# Proteins on flow-sorted native metaphase chromosomes from mouse embryonic stem cells (1 to 282 of 3106)

Metaphase chromosomes were released from mitotic mouse E14Tg2a embryonic stem cells in a polyamine buffer without fixation, stained with the DNA dyes Hoechst 33258 and chromomycin A3, and purified by flow cytometry. The sorted chromosomes were pelleted and their proteins identified by label-free mass spectrometry. Proteins retained through sorting are candidates for factors that stay bound to chromatin during mitosis.

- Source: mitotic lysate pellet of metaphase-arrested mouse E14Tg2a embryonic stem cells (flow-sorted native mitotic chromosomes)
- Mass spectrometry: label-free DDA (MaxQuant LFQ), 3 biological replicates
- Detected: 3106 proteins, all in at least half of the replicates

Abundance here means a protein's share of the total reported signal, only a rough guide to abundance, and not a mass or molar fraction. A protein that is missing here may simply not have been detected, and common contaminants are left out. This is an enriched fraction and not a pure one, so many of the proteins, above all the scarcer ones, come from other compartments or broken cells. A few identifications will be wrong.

- H2bc4/H2bc9/H2bc18/…, Histone H2B type 1-C/E/G [Q6ZWY9]	160000 ppm, known location: nucleus and chromosome
- Top2a, DNA topoisomerase 2-alpha [Q01320]	67000 ppm, known location: cytoplasm and nucleus
- H2ax, Histone H2AX [P27661]	58000 ppm, known location: nucleus and chromosome
- H4c1, Histone H4 [P62806]	47000 ppm, known location: nucleus and chromosome
- Hist1h2af/Hist1h2ap/Hist1h2ao/…, Histone H2A type 1-F [Q8CGP5]	31000 ppm, known location: nucleus and chromosome
- Supt16h, FACT complex subunit SPT16 [Q920B9]	27000 ppm, known location: nucleus and chromosome
- H3c2, Histone H3.2 [P84228]	24000 ppm, known location: nucleus and chromosome
- Actg1, Actin, cytoplasmic 2 [P63260]	17000 ppm, known location: cytoplasm and cytoskeleton
- Ncl, Nucleolin [P09405]	15000 ppm, known location: nucleus and nucleolus
- Ssrp1, FACT complex subunit SSRP1 [Q08943]	15000 ppm, known location: nucleus and chromosome
- Myh9, Myosin-9 [Q8VDD5]	14000 ppm, known location: cytoplasm and cytoskeleton
- L1td1, LINE-1 type transposase domain-containing protein 1 [Q587J6]	11000 ppm
- Banf1, Barrier-to-autointegration factor [O54962]	10000 ppm, known location: nucleus and chromosome
- Myo9b, Unconventional myosin-IXb [Q9QY06]	8200 ppm, known location: cytoplasm and cell cortex
- H2az2/H2az1, Histone H2A.V [Q3THW5]	5800 ppm, known location: nucleus and chromosome
- Tubb4b/Tubb4a, Tubulin beta-4B chain [P68372]	5500 ppm, known location: cytoplasm and cytoskeleton
- Atrx, Transcriptional regulator ATRX [Q61687]	5300 ppm, known location: nucleus and chromosome
- Chd4, Chromodomain-helicase-DNA-binding protein 4 [Q6PDQ2]	4900 ppm, known location: nucleus and cytoplasm
- Mki67, Proliferation marker protein Ki-67 [E9PVX6]	4800 ppm, known location: chromosome and nucleus
- Cse1l, Exportin-2 [Q9ERK4]	4800 ppm, known location: cytoplasm and nucleus
- H1-2, Histone H1.2 [P15864]	4300 ppm, known location: nucleus and chromosome
- Tuba1b, Tubulin alpha-1B chain [P05213]	4300 ppm, known location: cytoplasm and cytoskeleton
- Ubtf, Nucleolar transcription factor 1 [P25976]	4100 ppm, known location: nucleus and nucleolus
- Smarca5, SWI/SNF-related matrix-associated actin-dependent regulator of chromatin subfamily A member 5 [Q91ZW3]	4100 ppm, known location: nucleus and chromosome
- Chd2, Chromodomain-helicase-DNA-binding protein 2 [E9PZM4]	3800 ppm, known location: nucleus
- Mybbp1a, Myb-binding protein 1A [Q7TPV4]	3800 ppm, known location: nucleus and nucleolus
- Parp1, Poly [ADP-ribose] polymerase 1 [P11103]	3600 ppm, known location: chromosome and nucleus
- Rps19, Small ribosomal subunit protein eS19 [Q9CZX8]	3400 ppm, known location: cytoplasm and nucleus
- Rps25, Small ribosomal subunit protein eS25 [P62852]	3400 ppm, known location: cytoplasm
- Eef1a1, Elongation factor 1-alpha 1 [P10126]	3400 ppm, known location: cytoplasm and nucleus
- Rbbp4, Histone-binding protein RBBP4 [Q60972]	3400 ppm, known location: nucleus and chromosome
- Rpl4, Large ribosomal subunit protein uL4 [Q9D8E6]	3200 ppm, known location: cytoplasm
- Rps3a, Small ribosomal subunit protein eS1 [P97351]	3100 ppm, known location: cytoplasm and nucleus
- Hsp90ab1, Heat shock protein HSP 90-beta [P11499]	3000 ppm, known location: cytoplasm and melanosome
- Plec, Plectin [Q9QXS1]	2900 ppm, known location: cytoplasm and cytoskeleton
- Rps4x, Small ribosomal subunit protein eS4 [P62702]	2800 ppm, known location: cytoplasm and nucleus
- Rpl6, Large ribosomal subunit protein eL6 [P47911]	2800 ppm, known location: cytoplasm and cytosol
- Rpl7, Large ribosomal subunit protein uL30 [P14148]	2700 ppm, known location: cytoplasm
- Psip1, PC4 and SFRS1-interacting protein [Q99JF8]	2600 ppm, known location: nucleus
- Tubb5, Tubulin beta-5 chain [P99024]	2600 ppm, known location: cytoplasm and cytoskeleton
- Top2b, DNA topoisomerase 2-beta [Q64511]	2600 ppm, known location: nucleus and nucleolus
- Npm1, Nucleophosmin [Q61937]	2500 ppm, known location: nucleus and nucleolus
- Rpl17, Large ribosomal subunit protein uL22 [Q9CPR4]	2500 ppm, known location: cytoplasm
- Rps18, Small ribosomal subunit protein uS13 [P62270]	2400 ppm, known location: cytoplasm
- Myh10, Myosin-10 [Q61879]	2400 ppm, known location: cell projection and lamellipodium
- Macroh2a1, Core histone macro-H2A.1 [Q9QZQ8]	2400 ppm, known location: nucleus and chromosome
- Rpl3, Large ribosomal subunit protein uL3 [P27659]	2400 ppm, known location: nucleus and nucleolus
- Baz1b, Tyrosine-protein kinase BAZ1B [Q9Z277]	2400 ppm, known location: nucleus
- Rps2, Small ribosomal subunit protein uS5 [P25444]	2400 ppm, known location: cytoplasm and nucleus
- Rps6, Small ribosomal subunit protein eS6 [P62754]	2300 ppm, known location: cytoplasm and nucleus
- Rps7, Small ribosomal subunit protein eS7 [P62082]	2200 ppm, known location: cytoplasm and cytoskeleton
- Vim, Vimentin [P20152]	2100 ppm, known location: cytoplasm and cytoskeleton
- Rpl13, Large ribosomal subunit protein eL13 [P47963]	2100 ppm, known location: cytoplasm
- Utf1, Undifferentiated embryonic cell transcription factor 1 [Q6J1H4]	2100 ppm, known location: nucleus
- Eif5b, Eukaryotic translation initiation factor 5B [Q05D44]	2100 ppm, known location: cytoplasm
- Hmga1, High mobility group protein HMG-I/HMG-Y [P17095]	2100 ppm, known location: nucleus and chromosome
- Smc2, Structural maintenance of chromosomes protein 2 [Q8CG48]	2100 ppm, known location: nucleus and cytoplasm
- Rps23, Small ribosomal subunit protein uS12 [P62267]	2000 ppm, known location: cytoplasm and cytosol
- Rpl23a, Large ribosomal subunit protein uL23 [P62751]	2000 ppm, known location: cytoplasm and nucleus
- Rpl31, Large ribosomal subunit protein eL31 [P62900]	2000 ppm, known location: cytoplasm
- Rpl23, Large ribosomal subunit protein uL14 [P62830]	2000 ppm, known location: cytoplasm
- Igf2bp1, Insulin-like growth factor 2 mRNA-binding protein 1 [O88477]	2000 ppm, known location: nucleus and cytoplasm
- Rps9, Small ribosomal subunit protein uS4 [Q6ZWN5]	2000 ppm, known location: cytoplasm and nucleus
- Gapdh, Glyceraldehyde-3-phosphate dehydrogenase [P16858]	2000 ppm, known location: cytoplasm and cytosol
- Hnrnpu, Heterogeneous nuclear ribonucleoprotein U [Q8VEK3]	1900 ppm, known location: nucleus and chromosome
- Hdgfl2, Hepatoma-derived growth factor-related protein 2 [Q3UMU9]	1900 ppm, known location: cytoplasm and nucleus
- Slc25a5, ADP/ATP translocase 2 [P51881]	1900 ppm, known location: mitochondrion and membrane
- Ncapd2, Condensin complex subunit 1 [Q8K2Z4]	1900 ppm, known location: nucleus and cytoplasm
- Rpl10a, Large ribosomal subunit protein uL1 [P53026]	1800 ppm, known location: cytoplasm
- Smarcc1, SWI/SNF complex subunit SMARCC1 [P97496]	1800 ppm, known location: nucleus and cytoplasm
- Rps11, Small ribosomal subunit protein uS17 [P62281]	1800 ppm, known location: cytoplasm and nucleus
- Rpl7a, Large ribosomal subunit protein eL8 [P12970]	1800 ppm, known location: cytoplasm
- Rpl5, Large ribosomal subunit protein uL18 [P47962]	1800 ppm, known location: cytoplasm and nucleus
- Myl6, Myosin light polypeptide 6 [Q60605]	1800 ppm
- Pabpc1, Polyadenylate-binding protein 1 [P29341]	1800 ppm, known location: cytoplasm and stress granule
- Ywhae, 14-3-3 protein epsilon [P62259]	1700 ppm, known location: nucleus and cytoplasm
- Rpl26, Large ribosomal subunit protein uL24 [P61255]	1700 ppm, known location: cytoplasm
- Rpl24, Large ribosomal subunit protein eL24 [Q8BP67]	1700 ppm, known location: cytoplasm
- Cenpe, Centromere-associated protein E [Q6RT24]	1700 ppm, known location: cytoplasm and cytoskeleton
- Rpl18, Large ribosomal subunit protein eL18 [P35980]	1600 ppm, known location: cytoplasm and cytosol
- Uhrf1, E3 ubiquitin-protein ligase UHRF1 [Q8VDF2]	1600 ppm, known location: nucleus
- Ybx1, Y-box-binding protein 1 [P62960]	1600 ppm, known location: cytoplasm and nucleus
- Top1, DNA topoisomerase 1 [Q04750]	1600 ppm, known location: nucleus and nucleolus
- Rpl12, Large ribosomal subunit protein uL11 [P35979]	1600 ppm, known location: cytoplasm
- Smc4, Structural maintenance of chromosomes protein 4 [Q8CG47]	1600 ppm, known location: nucleus and cytoplasm
- Rpl27a, Large ribosomal subunit protein uL15 [P14115]	1600 ppm, known location: cytoplasm
- Hspa8, Heat shock cognate 71 kDa protein [P63017]	1600 ppm, known location: cytoplasm and melanosome
- Nat10, RNA cytidine acetyltransferase [Q8K224]	1500 ppm, known location: nucleus and nucleolus
- Ddx21, Nucleolar RNA helicase 2 [Q9JIK5]	1500 ppm, known location: nucleus and nucleolus
- Rif1, Telomere-associated protein RIF1 [Q6PR54]	1500 ppm, known location: nucleus and chromosome
- Rpl19, Large ribosomal subunit protein eL19 [P84099]	1500 ppm, known location: cytoplasm
- Rplp0, Large ribosomal subunit protein uL10 [P14869]	1500 ppm, known location: nucleus and cytoplasm
- Utp20, Small subunit processome component 20 homolog [Q5XG71]	1500 ppm, known location: nucleus and nucleolus
- Tmpo, Lamina-associated polypeptide 2, isoforms alpha/zeta [Q61033]	1400 ppm, known location: nucleus and chromosome
- Sub1, Activated RNA polymerase II transcriptional coactivator p15 [P11031]	1400 ppm, known location: nucleus
- Rsl1d1, Ribosomal L1 domain-containing protein 1 [Q8BVY0]	1400 ppm, known location: nucleus and nucleolus
- Pdcd11, Protein RRP5 homolog [Q6NS46]	1400 ppm, known location: nucleus and nucleolus
- Rps8, Small ribosomal subunit protein eS8 [P62242]	1400 ppm, known location: cytoplasm and membrane
- Rps10, Small ribosomal subunit protein eS10 [P63325]	1400 ppm, known location: cytoplasm and nucleus
- Ywhaz, 14-3-3 protein zeta/delta [P63101]	1400 ppm, known location: cytoplasm and melanosome
- Cdca8, Borealin [Q8BHX3]	1400 ppm, known location: nucleus and nucleolus
- Rps14, Small ribosomal subunit protein uS11 [P62264]	1400 ppm, known location: cytoplasm and nucleus
- Incenp, Inner centromere protein [Q9WU62]	1400 ppm, known location: chromosome and centromere
- Nop56, Nucleolar protein 56 [Q9D6Z1]	1300 ppm, known location: nucleus and nucleolus
- Rps26, Small ribosomal subunit protein eS26 [P62855]	1300 ppm, known location: cytoplasm and cytosol
- Nop58, Nucleolar protein 58 [Q6DFW4]	1300 ppm, known location: nucleus and nucleolus
- Rpl15, Large ribosomal subunit protein eL15 [Q9CZM2]	1300 ppm, known location: cytoplasm
- Sall4, Sal-like protein 4 [Q8BX22]	1300 ppm, known location: cytoplasm and nucleus
- Utp14a, U3 small nucleolar RNA-associated protein 14 homolog A [Q640M1]	1300 ppm, known location: nucleus and nucleolus
- Dnmt3b, DNA (cytosine-5)-methyltransferase 3B [O88509]	1300 ppm, known location: nucleus
- Hnrnpf, Heterogeneous nuclear ribonucleoprotein F [Q9Z2X1]	1200 ppm, known location: nucleus and nucleoplasm
- Rps16, Small ribosomal subunit protein uS9 [P14131]	1200 ppm, known location: cytoplasm and nucleus
- Rpl11, Large ribosomal subunit protein uL5 [Q9CXW4]	1200 ppm, known location: nucleus and nucleolus
- Smarca4, SWI/SNF-related matrix-associated actin-dependent regulator of chromatin subfamily A member 4 [Q3TKT4]	1200 ppm, known location: nucleus
- Rcc1, Regulator of chromosome condensation [Q8VE37]	1200 ppm, known location: nucleus and chromosome
- Chd7, Chromodomain-helicase-DNA-binding protein 7 [A2AJK6]	1200 ppm, known location: nucleus
- Tfam, Transcription factor A, mitochondrial [P40630]	1200 ppm, known location: mitochondrion and nucleus
- Ddx18, ATP-dependent RNA helicase DDX18 [Q8K363]	1200 ppm, known location: nucleus and nucleolus
- Rps3, Small ribosomal subunit protein uS3 [P62908]	1200 ppm, known location: cytoplasm and nucleus
- Ruvbl1, RuvB-like 1 [P60122]	1200 ppm, known location: nucleus and nucleoplasm
- Hnrnpm, Heterogeneous nuclear ribonucleoprotein M [Q9D0E1]	1200 ppm, known location: nucleus
- Rpl27, Large ribosomal subunit protein eL27 [P61358]	1100 ppm, known location: cytoplasm and cytosol
- Hnrnpc, Heterogeneous nuclear ribonucleoproteins C1/C2 [Q9Z204]	1100 ppm, known location: nucleus
- Rps5, Small ribosomal subunit protein uS7 [P97461]	1100 ppm, known location: cytoplasm and nucleus
- Rps13, Small ribosomal subunit protein uS15 [P62301]	1100 ppm, known location: cytoplasm and nucleus
- Pcnt, Pericentrin [P48725]	1100 ppm, known location: cytoplasm and cytoskeleton
- Trim28, Transcription intermediary factor 1-beta [Q62318]	1100 ppm, known location: nucleus
- Gtpbp4, GTP-binding protein 4 [Q99ME9]	1100 ppm, known location: nucleus and nucleolus
- Rplp2, Large ribosomal subunit protein P2 [P99027]	1100 ppm
- Rps17, Small ribosomal subunit protein eS17 [P63276]	1100 ppm, known location: cytoplasm and nucleus
- Acta1/Actc1, Actin, alpha skeletal muscle [P68134]	1100 ppm, known location: cytoplasm and cytoskeleton
- Ftsj3, pre-rRNA 2'-O-ribose RNA methyltransferase FTSJ3 [Q9DBE9]	1100 ppm, known location: nucleus and nucleolus
- Adnp, Activity-dependent neuroprotector homeobox protein [Q9Z103]	1100 ppm, known location: nucleus and chromosome
- Ddx5, Probable ATP-dependent RNA helicase DDX5 [Q61656]	1000 ppm, known location: nucleus and nucleolus
- Rpl8, Large ribosomal subunit protein uL2 [P62918]	1000 ppm, known location: cytoplasm
- Dek, Protein DEK [Q7TNV0]	1000 ppm, known location: nucleus
- Msh6, DNA mismatch repair protein Msh6 [P54276]	990 ppm, known location: nucleus and chromosome
- Fbl, rRNA 2'-O-methyltransferase fibrillarin [P35550]	970 ppm, known location: nucleus and nucleolus
- Alyref, THO complex subunit 4 [O08583]	970 ppm, known location: nucleus and cytoplasm
- Rpl36a, Large ribosomal subunit protein eL42 [P83882]	970 ppm, known location: cytoplasm
- Tcof1, Treacle protein [O08784]	960 ppm, known location: nucleus and nucleolus
- Tjp2, Tight junction protein 2 [Q9Z0U1]	960 ppm, known location: cell junction and adherens junction
- Numa1, Nuclear mitotic apparatus protein 1 [E9Q7G0]	960 ppm, known location: nucleus and nucleoplasm
- H1-5, Histone H1.5 [P43276]	960 ppm, known location: nucleus and chromosome
- Mphosph10, U3 small nucleolar ribonucleoprotein protein MPP10 [Q810V0]	960 ppm, known location: nucleus and nucleolus
- Ncaph, Condensin complex subunit 2 [Q8C156]	950 ppm, known location: nucleus and cytoplasm
- Dppa4, Developmental pluripotency-associated protein 4 [Q8CCG4]	950 ppm, known location: nucleus
- Mta2, Metastasis-associated protein MTA2 [Q9R190]	950 ppm, known location: nucleus
- Rrbp1, Ribosome-binding protein 1 [Q99PL5]	940 ppm, known location: endoplasmic reticulum
- Hdac1, Histone deacetylase 1 [O09106]	930 ppm, known location: nucleus
- Cltc, Clathrin heavy chain 1 [Q68FD5]	910 ppm, known location: cytoplasmic vesicle membrane and membrane
- Hsp90aa1, Heat shock protein HSP 90-alpha [P07901]	910 ppm, known location: nucleus and cytoplasm
- Rrp12, RRP12-like protein [Q6P5B0]	900 ppm, known location: nucleus and nucleolus
- Pkm, Pyruvate kinase PKM [P52480]	900 ppm, known location: cytoplasm and nucleus
- Rps15, Small ribosomal subunit protein uS19 [P62843]	900 ppm, known location: cytoplasm
- Nop14, Nucleolar protein 14 [Q8R3N1]	890 ppm, known location: nucleus and nucleolus
- Lmnb1, Lamin-B1 [P14733]	870 ppm, known location: nucleus
- Trim24, Transcription intermediary factor 1-alpha [Q64127]	870 ppm, known location: nucleus and cytoplasm
- Dnttip2, Deoxynucleotidyltransferase terminal-interacting protein 2 [Q8R2M2]	870 ppm, known location: nucleus and nucleolus
- Thrap3, Thyroid hormone receptor-associated protein 3 [Q569Z6]	860 ppm, known location: nucleus and nucleoplasm
- Trip12, E3 ubiquitin-protein ligase TRIP12 [G5E870]	850 ppm, known location: nucleus and nucleoplasm
- Hspg2, Basement membrane-specific heparan sulfate proteoglycan core protein [Q05793]	850 ppm, known location: secreted and extracellular space
- Ddx27, Probable ATP-dependent RNA helicase DDX27 [Q921N6]	850 ppm, known location: nucleus and nucleolus
- Orc1, Origin recognition complex subunit 1 [Q9Z1N2]	830 ppm, known location: nucleus
- Rpl29, Large ribosomal subunit protein eL29 [P47915]	810 ppm, known location: cytoplasm
- Rpl10, Large ribosomal subunit protein uL16 [Q6ZWV3]	810 ppm, known location: cytoplasm
- Rpl28, Large ribosomal subunit protein eL28 [P41105]	800 ppm, known location: cytoplasm
- Tpx2, Targeting protein for Xklp2 [A2APB8]	800 ppm, known location: nucleus and cytoplasm
- Baz1a, Bromodomain adjacent to zinc finger domain protein 1A [O88379]	780 ppm, known location: nucleus
- Ywhaq, 14-3-3 protein theta [P68254]	770 ppm, known location: cytoplasm
- Calm3/Calm2/Calm1, Calmodulin-3 [P0DP28]	760 ppm, known location: cytoplasm and cytoskeleton
- Wdr43, WD repeat-containing protein 43 [Q6ZQL4]	760 ppm, known location: nucleus and nucleolus
- Lima1, LIM domain and actin-binding protein 1 [Q9ERG0]	740 ppm, known location: cytoplasm and cell junction
- Srsf3, Serine/arginine-rich splicing factor 3 [P84104]	740 ppm, known location: nucleus and cytoplasm
- Sox2, Transcription factor SOX-2 [P48432]	740 ppm, known location: nucleus and cytoplasm
- Tbl3, Transducin beta-like protein 3 [Q8C4J7]	740 ppm, known location: nucleus and nucleolus
- Utp15, U3 small nucleolar RNA-associated protein 15 homolog [Q8C7V3]	740 ppm, known location: nucleus and nucleolus
- Nop2, 28S rRNA (cytosine-C(5))-methyltransferase [Q922K7]	730 ppm, known location: nucleus and nucleolus
- Snu13, NHP2-like protein 1 [Q9D0T1]	720 ppm, known location: nucleus and nucleolus
- Rbmxl1/Rbmx, RNA binding motif protein, X-linked-like-1 [Q91VM5]	720 ppm, known location: nucleus
- Rplp1, Large ribosomal subunit protein P1 [P47955]	720 ppm
- Gnl3, Guanine nucleotide-binding protein-like 3 [Q8CI11]	710 ppm, known location: nucleus and nucleolus
- Dnmt3l, DNA (cytosine-5)-methyltransferase 3-like [Q9CWR8]	710 ppm, known location: nucleus
- Nap1l1, Nucleosome assembly protein 1-like 1 [P28656]	710 ppm, known location: nucleus and cytoplasm
- Rpl34, Large ribosomal subunit protein eL34 [Q9D1R9]	710 ppm, known location: cytoplasm and cytosol
- Sgo2a, Shugoshin 2A [Q7TSY8]	700 ppm, known location: nucleus and chromosome
- Dnmt1, DNA (cytosine-5)-methyltransferase 1 [P13864]	700 ppm, known location: nucleus and cytoplasm
- Gatad2a, Transcriptional repressor p66 alpha [Q8CHY6]	700 ppm, known location: nucleus and chromosome
- Eif4a1, Eukaryotic initiation factor 4A-I [P60843]	700 ppm, known location: cytoplasm and perinuclear region
- Tjp1, Tight junction protein 1 [P39447]	700 ppm, known location: cell membrane and cell junction
- Pum3, Pumilio homolog 3 [Q8BKS9]	690 ppm, known location: nucleus and nucleolus
- Immt, MICOS complex subunit Mic60 [Q8CAQ8]	690 ppm, known location: mitochondrion
- Eprs1, Bifunctional glutamate/proline--tRNA ligase [Q8CGC7]	690 ppm, known location: cytoplasm and cytosol
- Lamc1, Laminin subunit gamma-1 [P02468]	680 ppm, known location: secreted and extracellular space
- Cbx1, Chromobox protein homolog 1 [P83917]	680 ppm, known location: nucleus
- Atad3a, ATPase family AAA domain-containing protein 3A [Q925I1]	680 ppm, known location: mitochondrion
- Rpl13a, Large ribosomal subunit protein uL13 [P19253]	670 ppm, known location: cytoplasm
- Myl12b, Myosin regulatory light chain 12B [Q3THE2]	670 ppm
- Bop1, Ribosome biogenesis protein BOP1 [P97452]	670 ppm, known location: nucleus and nucleolus
- Aatf, Protein AATF [Q9JKX4]	670 ppm, known location: nucleus and nucleolus
- Wdr46, WD repeat-containing protein 46 [Q9Z0H1]	670 ppm, known location: nucleus and nucleolus
- Srrm2, Serine/arginine repetitive matrix protein 2 [Q8BTI8]	660 ppm, known location: nucleus
- Tcf20, Transcription factor 20 [Q9EPQ8]	660 ppm, known location: nucleus
- Rrs1, Ribosome biogenesis regulatory protein homolog [Q9CYH6]	660 ppm, known location: nucleus and nucleolus
- Rpl21, Large ribosomal subunit protein eL21 [O09167]	650 ppm, known location: cytoplasm and cytosol
- Tex10, Testis-expressed protein 10 [Q3URQ0]	650 ppm, known location: nucleus and nucleolus
- Ahctf1, Protein ELYS [Q8CJF7]	650 ppm, known location: chromosome and centromere
- Srsf1, Serine/arginine-rich splicing factor 1 [Q6PDM2]	640 ppm, known location: cytoplasm and nucleus
- Ran, GTP-binding nuclear protein Ran [P62827]	640 ppm, known location: nucleus and cytoplasm
- Lyar, Cell growth-regulating nucleolar protein [Q08288]	630 ppm, known location: nucleus and nucleolus
- Hspa9, Stress-70 protein, mitochondrial [P38647]	630 ppm, known location: mitochondrion and nucleus
- Cbx5, Chromobox protein homolog 5 [Q61686]	620 ppm, known location: nucleus and chromosome
- Ctnna1, Catenin alpha-1 [P26231]	620 ppm, known location: cytoplasm and cytoskeleton
- Dhx9, ATP-dependent RNA helicase A [O70133]	620 ppm, known location: nucleus and nucleoplasm
- Orc3, Origin recognition complex subunit 3 [Q9JK30]	620 ppm, known location: nucleus and chromosome
- Rbbp7, Histone-binding protein RBBP7 [Q60973]	620 ppm, known location: nucleus
- Nop16, Nucleolar protein 16 [Q9CPT5]	600 ppm, known location: nucleus and nucleolus
- Utp18, U3 small nucleolar RNA-associated protein 18 homolog [Q5SSI6]	590 ppm, known location: nucleus and nucleolus
- Kif4, Chromosome-associated kinesin KIF4 [P33174]	580 ppm, known location: nucleus and chromosome
- Tfe3, Transcription factor E3 [Q64092]	580 ppm, known location: cytoplasm and cytosol
- Ddb1, DNA damage-binding protein 1 [Q3U1J4]	570 ppm, known location: cytoplasm and nucleus
- Kat7, Histone acetyltransferase KAT7 [Q5SVQ0]	570 ppm, known location: nucleus and chromosome
- Ranbp2, E3 SUMO-protein ligase RanBP2 [Q9ERU9]	570 ppm, known location: nucleus and nuclear pore complex
- Arid1a, AT-rich interactive domain-containing protein 1A [A2BH40]	560 ppm, known location: nucleus
- Cenpv, Centromere protein V [Q9CXS4]	560 ppm, known location: chromosome and centromere
- Rpl18a, Large ribosomal subunit protein eL20 [P62717]	560 ppm, known location: cytoplasm
- Pcm1, Pericentriolar material 1 protein [Q9R0L6]	560 ppm, known location: cytoplasm and cytoskeleton
- Nol6, Nucleolar protein 6 [Q8R5K4]	560 ppm, known location: nucleus and nucleolus
- Rps27l, Small ribosomal subunit protein eS27-like [Q6ZWY3]	560 ppm
- Las1l, Ribosomal biogenesis protein LAS1L [A2BE28]	550 ppm, known location: nucleus and nucleolus
- Pes1, Pescadillo homolog [Q9EQ61]	550 ppm, known location: nucleus and nucleolus
- Cdc5l, Cell division cycle 5-like protein [Q6A068]	550 ppm, known location: nucleus and cytoplasm
- Chd8, Chromodomain-helicase-DNA-binding protein 8 [Q09XV5]	550 ppm, known location: nucleus
- Birc5, Baculoviral IAP repeat-containing protein 5 [O70201]	550 ppm, known location: cytoplasm and nucleus
- Cbx3, Chromobox protein homolog 3 [P23198]	540 ppm, known location: nucleus
- Actn4, Alpha-actinin-4 [P57780]	540 ppm, known location: nucleus and cytoplasm
- Rrp1, Ribosomal RNA processing protein 1 homolog A [P56183]	540 ppm, known location: nucleus and nucleolus
- Hspa5, Endoplasmic reticulum chaperone BiP [P20029]	530 ppm, known location: endoplasmic reticulum and melanosome
- Rps15a, Small ribosomal subunit protein uS8 [P62245]	530 ppm, known location: cytoplasm and nucleus
- Wdr18, WD repeat-containing protein 18 [Q4VBE8]	530 ppm, known location: nucleus and nucleolus
- Snrnp200, U5 small nuclear ribonucleoprotein 200 kDa helicase [Q6P4T2]	530 ppm, known location: nucleus
- Lama1, Laminin subunit alpha-1 [P19137]	520 ppm, known location: secreted and extracellular space
- Ywhag, 14-3-3 protein gamma [P61982]	520 ppm, known location: cytoplasm and cytosol
- Actl6a, Actin-like protein 6A [Q9Z2N8]	520 ppm, known location: nucleus
- Phip, PH-interacting protein [Q8VDD9]	520 ppm, known location: nucleus
- Eif2s2, Eukaryotic translation initiation factor 2 subunit 2 [Q99L45]	520 ppm, known location: cytoplasm and cytosol
- Mbd3, Methyl-CpG-binding domain protein 3 [Q9Z2D8]	520 ppm, known location: nucleus and chromosome
- Wdr12, Ribosome biogenesis protein WDR12 [Q9JJA4]	510 ppm, known location: nucleus and nucleolus
- Rps24, Small ribosomal subunit protein eS24 [P62849]	510 ppm, known location: cytoplasm and nucleus
- Pelp1, Proline-, glutamic acid- and leucine-rich protein 1 [Q9DBD5]	510 ppm, known location: nucleus and nucleolus
- Nifk, MKI67 FHA domain-interacting nucleolar phosphoprotein [Q91VE6]	510 ppm, known location: nucleus and nucleolus
- Abcf1, ATP-binding cassette sub-family F member 1 [Q6P542]	510 ppm, known location: cytoplasm and nucleus
- Mov10, Putative helicase MOV-10 [P23249]	510 ppm, known location: cytoplasm and p-body
- Srsf6, Serine/arginine-rich splicing factor 6 [Q3TWW8]	510 ppm, known location: nucleus
- Ctnnb1, Catenin beta-1 [Q02248]	510 ppm, known location: cytoplasm and nucleus
- Rpl14, Large ribosomal subunit protein eL14 [Q9CR57]	510 ppm, known location: cytoplasm
- Cul4b, Cullin-4B [A2A432]	500 ppm, known location: cytoplasm and nucleus
- Eno1, Alpha-enolase [P17182]	500 ppm, known location: cytoplasm and cell membrane
- Krr1, KRR1 small subunit processome component homolog [Q8BGA5]	500 ppm, known location: nucleus and nucleolus
- Rpl9, Large ribosomal subunit protein uL6 [P51410]	500 ppm, known location: cytoplasm
- Parp2, Poly [ADP-ribose] polymerase 2 [O88554]	500 ppm, known location: nucleus and chromosome
- Myo1c, Unconventional myosin-Ic [Q9WTI7]	500 ppm, known location: cytoplasm and nucleus
- Prpf8, Pre-mRNA-processing-splicing factor 8 [Q99PV0]	500 ppm, known location: nucleus
- Rps28, Small ribosomal subunit protein eS28 [P62858]	500 ppm, known location: cytoplasm and cytosol
- Wdr75, WD repeat-containing protein 75 [Q3U821]	500 ppm, known location: nucleus and nucleolus
- Brwd1, Bromodomain and WD repeat-containing protein 1 [Q921C3]	500 ppm, known location: cytoplasm and nucleus
- Wdr74, WD repeat-containing protein 74 [Q8VCG3]	490 ppm, known location: nucleus and nucleolus
- Pwp2, Periodic tryptophan protein 2 homolog [Q8BU03]	480 ppm, known location: nucleus and nucleolus
- Lin28a, Protein lin-28 homolog A [Q8K3Y3]	480 ppm, known location: cytoplasm and rough endoplasmic reticulum
- Jade1, Protein Jade-1 [Q6ZPI0]	480 ppm, known location: nucleus and chromosome
- Krt8, Keratin, type II cytoskeletal 8 [P11679]	470 ppm, known location: cytoplasm and nucleus
- Dnmt3a, DNA (cytosine-5)-methyltransferase 3A [O88508]	460 ppm, known location: nucleus and chromosome
- Ruvbl2, RuvB-like 2 [Q9WTM5]	460 ppm, known location: nucleus and nucleoplasm
- Hspd1, 60 kDa heat shock protein, mitochondrial [P63038]	460 ppm, known location: mitochondrion
- Nol10, Nucleolar protein 10 [Q5RJG1]	450 ppm, known location: nucleus and nucleolus
- Aurkb, Aurora kinase B [O70126]	450 ppm, known location: nucleus and chromosome
- Tasor, Protein TASOR [Q69ZR9]	450 ppm, known location: nucleus and chromosome
- Orc2, Origin recognition complex subunit 2 [Q60862]	450 ppm, known location: nucleus
- Atp5f1a, ATP synthase F(1) complex subunit alpha, mitochondrial [Q03265]	450 ppm, known location: mitochondrion and cell membrane
- Dsp, Desmoplakin [E9Q557]	450 ppm, known location: cell junction and desmosome
- Nolc1, Nucleolar and coiled-body phosphoprotein 1 [E9Q5C9]	450 ppm, known location: nucleus and nucleolus
- Rrp9, U3 small nucleolar RNA-interacting protein 2 [Q91WM3]	450 ppm, known location: nucleus and nucleolus

Core histones dominate, together with topoisomerase II alpha, the FACT subunits Spt16 and Ssrp1, barrier-to-autointegration factor and Ki-67, a protein that coats the surface of mitotic chromosomes; the linker histone H1.2 is also present. Chromatin remodellers such as Atrx, Chd4, Chd2 and Smarca5 are also prominent. Ribosomal proteins, tubulins and non-muscle myosins still appear, which may reflect material carried along with the chromosomes or sticking to them during purification.